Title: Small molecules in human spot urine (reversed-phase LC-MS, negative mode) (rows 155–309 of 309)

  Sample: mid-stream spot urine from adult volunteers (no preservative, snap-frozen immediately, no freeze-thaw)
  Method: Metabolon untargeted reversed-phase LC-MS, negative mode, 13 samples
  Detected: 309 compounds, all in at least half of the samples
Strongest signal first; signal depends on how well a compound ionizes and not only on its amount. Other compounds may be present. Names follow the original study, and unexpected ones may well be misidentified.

  Saccharin
  2-Oxoarginine (tentative)
  3-Acetylphenol sulfate
  N6-Succinyladenosine
  Urolithin A
  3-Hydroxypropylmercapturic acid
  Phenylacetylalanine
  Isovalerylglutamine
  N-Acetyltyrosine
  Mevalonic acid
  Xanthosine
  N-Acetyl-S-allylcysteine
  Salicyluric acid glucuronide (tentative)
  N-Acetylphenylalanine
  Thymol sulfate
  Glycocholenic acid sulfate (tentative)
  Phenylacetylthreonine
  Dopamine 4-sulfate
  Vanillic acid
  N-Formylmethionine
  4-Acetylphenol sulfate
  Acisoga
  Phenylacetylmethionine
  Anserine
  Isocaproylglycine
  N2,N6-Diacetyllysine
  N,O-Didesmethylvenlafaxine glucuronide
  Epiandrosterone sulfate
  Taurolithocholic acid 3-sulfate
  3-Hydroxyhexanoic acid
  Glycodeoxycholic acid sulfate
  alpha-CEHC sulfate
  4-Methyl-2-oxopentanoic acid
  N-Acetylleucine
  Vanillactic acid
  4-Hydroxycoumarin
  N-Acetyl-1-methylhistidine (tentative)
  Desmethylnaproxen sulfate
  N-Acetylalanine
  Androstenediol monosulfate
  3-Hydroxycinnamic acid
  Sebacic acid
  o-Cresol sulfate
  alpha-CEHC glucuronide (tentative)
  Homovanillic acid sulfate
  Chlorogenic acid
  Phenyllactic acid
  CMPF
  3,5-Dihydroxybenzoic acid
  5alpha-Pregnane-3beta,20alpha-diol disulfate
  Propyl 4-hydroxybenzoate sulfate
  3-Hydroxycinnamic acid sulfate
  N-Methylpipecolic acid
  N-Acetyl-3-methylhistidine (tentative)
  Tyramine O-sulfate
  Epiandrosterone glucuronide
  Enterolactone
  Sucralose
  2,4,6-Trihydroxybenzoic acid
  Glycochenodeoxycholic acid sulfate
  3-Methyluric acid (tentative)
  N-delta-Acetylornithine
  Thymine
  Uridine
  3-Hydroxyphenylacetic acid sulfate
  3-Methoxytyramine sulfate
  Benzoic acid
  3-Hydroxyindolin-2-one
  Cortisone
  3alpha,21-Dihydroxy-5beta-pregnane-11,20-dione 21-glucuronide
  Succinimide
  Taurocholenate sulfate
  N-Acetyltryptophan
  Inosine
  Diglycerol
  Gentisic acid 5-glucoside
  Glycochenodeoxycholic acid glucuronide
  Dihydrothymine
  5-Hydroxyindole sulfate
  4-Acetamidobenzoic acid
  Dihydrobiopterin
  3,4-Methylene heptanoylglycine
  Homocarnosine
  Glycocholic acid glucuronide
  N3-Methyluridine
  N-Octanoylglutamine
  4-Ethylphenol glucuronide
  Syringol sulfate
  Butanetriol
  Phenylpropionylglycine
  Isocaproylglutamine
  3-Acetylphenol
  4-Hydroxycinnamic acid sulfate
  4-Allylphenol sulfate
  3,4-Methyleneheptanoylcarnitine
  Indole-3-carboxylic acid
  Abscisic acid
  2-Acetolactic acid
  S-Adenosylhomocysteine
  4'-Hydroxypropiophenone sulfate
  Tetrahydrocortisone
  Biopterin
  5alpha-Androstane-3beta,17beta-diol disulfate
  N-Methylhydantoin
  2'-O-Methyluridine
  Ferulic acid
  Coumaroylquinic acid
  5-Methyltetrahydrofolic acid
  2,4-Dihydroxyhydrocinnamic acid
  N-Acetylmethionine
  Guanosine
  Glycocholic acid
  Cortisol 21-glucuronide
  Dehydroepiandrosterone glucuronide
  Glycoursodeoxycholic acid
  Naringenin 7-glucuronide
  cGMP
  Ursocholic acid
  5alpha-Androstane-3beta,17alpha-diol disulfate
  2-Hydroxy-3-methylvaleric acid [detected in 12 of 13]
  5-Bromotryptophan
  gamma-CEHC
  Cortisol
  Heptanoylglutamine
  1-Methyl-beta-carboline-3-carboxylic acid
  5alpha-Pregnane-3,20beta-diol disulfate
  Tauromuricholic acid
  Indoleacetylglycine
  2-Hydroxyisocaproic acid [detected in 12 of 13]
  Isoeugenol sulfate
  N-Octanoylglycine
  1-Methylguanine
  gamma-Glutamyltyrosine
  Daidzein sulfate [detected in 9 of 13]
  7-Hydroxyindole sulfate
  Glycodeoxycholic acid
  12-Dehydrocholic acid
  alpha-CEHC [detected in 8 of 13]
  11-Ketoetiocholanolone sulfate
  2,8-Quinolinediol
  N-Acetylkynurenine
  5alpha-Pregnane-3beta,20beta-diol monosulfate
  Glycohyocholic acid
  I-Urobilinogen
  2-Ethylphenyl sulfate
  Deoxyguanosine
  Equol glucuronide
  Pregnane steroid monosulfate (tentative)
  Phenylacetylphenylalanine
  7-Ketodeoxycholic acid
  Cholic acid
  Ibuprofen [detected in 11 of 13]
  Deoxycholic acid [detected in 11 of 13]
  Daidzein [detected in 8 of 13]
  Glycochenodeoxycholic acid [detected in 9 of 13]